# Sus scrofa XP_013839642.1 – 26S proteasome non-ATPase regulatory subunit 14

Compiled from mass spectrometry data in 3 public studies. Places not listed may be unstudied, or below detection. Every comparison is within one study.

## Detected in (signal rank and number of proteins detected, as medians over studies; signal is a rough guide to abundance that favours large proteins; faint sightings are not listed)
  muscle satellite cells: no. 1000 of 2700 (1 study)
  skeletal muscle: no. 960 of 1800 (2 studies, 710 to 1200)
  heart: no. 1000 of 1700 (1 study)
  skeletal muscle (thigh): no. 1200 of 1700 (1 study)